**Cellulose synthase A catalytic subunit 4 [UDP-forming] (CESA4) in Arabidopsis thaliana [Q84JA6]**

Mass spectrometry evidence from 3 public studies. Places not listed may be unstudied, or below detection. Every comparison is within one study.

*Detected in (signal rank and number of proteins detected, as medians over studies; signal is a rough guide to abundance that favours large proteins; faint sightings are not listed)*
root — rank 1900 of 6100 (2 studies, 1200 to 2600)

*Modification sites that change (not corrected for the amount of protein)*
K1043 ubiquitination (K-ε-GG) (Q84JA6): dexamethasone (10 µM, 6 h, VND7 induction) vs mock, in VND7-VP16-GR line, in 10-day-old Arabidopsis thaliana seedlings: quantified only in VND7 DEX (n=4)
K158 ubiquitination (K-ε-GG) (Q84JA6): dexamethasone (10 µM, 6 h, VND7 induction) vs mock, in VND7-VP16-GR line, in 10-day-old Arabidopsis thaliana seedlings: quantified only in VND7 DEX (n=4)
K176 ubiquitination (K-ε-GG) (Q84JA6): dexamethasone (10 µM, 6 h, VND7 induction) vs mock, in VND7-VP16-GR line, in 10-day-old Arabidopsis thaliana seedlings: quantified only in VND7 DEX (n=4)
K203 ubiquitination (K-ε-GG) (Q84JA6): dexamethasone (10 µM, 6 h, VND7 induction) vs mock, in VND7-VP16-GR line, in 10-day-old Arabidopsis thaliana seedlings: quantified only in VND7 DEX (n=4)
K383 ubiquitination (K-ε-GG) (Q84JA6): dexamethasone (10 µM, 6 h, VND7 induction) vs mock, in VND7-VP16-GR line, in 10-day-old Arabidopsis thaliana seedlings: 24-fold higher (n=4)
K403 ubiquitination (K-ε-GG) (Q84JA6): dexamethasone (10 µM, 6 h, VND7 induction) vs mock, in VND7-VP16-GR line, in 10-day-old Arabidopsis thaliana seedlings: quantified only in VND7 DEX (n=4)
K412 ubiquitination (K-ε-GG) (Q84JA6): dexamethasone (10 µM, 6 h, VND7 induction) vs mock, in VND7-VP16-GR line, in 10-day-old Arabidopsis thaliana seedlings: 8.5-fold higher (n=4)
K415 ubiquitination (K-ε-GG) (Q84JA6): dexamethasone (10 µM, 6 h, VND7 induction) vs mock, in VND7-VP16-GR line, in 10-day-old Arabidopsis thaliana seedlings: quantified only in VND7 DEX (n=4)
K416 ubiquitination (K-ε-GG) (Q84JA6): dexamethasone (10 µM, 6 h, VND7 induction) vs mock, in VND7-VP16-GR line, in 10-day-old Arabidopsis thaliana seedlings: quantified only in VND7 DEX (n=4)
K447 ubiquitination (K-ε-GG) (Q84JA6): dexamethasone (10 µM, 6 h, VND7 induction) vs mock, in VND7-VP16-GR line, in 10-day-old Arabidopsis thaliana seedlings: quantified only in VND7 DEX (n=4)
K591 ubiquitination (K-ε-GG) (Q84JA6): dexamethasone (10 µM, 6 h, VND7 induction) vs mock, in VND7-VP16-GR line, in 10-day-old Arabidopsis thaliana seedlings: quantified only in VND7 DEX (n=4)
K644 ubiquitination (K-ε-GG) (Q84JA6): dexamethasone (10 µM, 6 h, VND7 induction) vs mock, in VND7-VP16-GR line, in 10-day-old Arabidopsis thaliana seedlings: quantified only in VND7 DEX (n=4)
K677 ubiquitination (K-ε-GG) (Q84JA6): dexamethasone (10 µM, 6 h, VND7 induction) vs mock, in VND7-VP16-GR line, in 10-day-old Arabidopsis thaliana seedlings: quantified only in VND7 DEX (n=4)
K731 ubiquitination (K-ε-GG) (Q84JA6): dexamethasone (10 µM, 6 h, VND7 induction) vs mock, in VND7-VP16-GR line, in 10-day-old Arabidopsis thaliana seedlings: quantified only in VND7 DEX (n=4)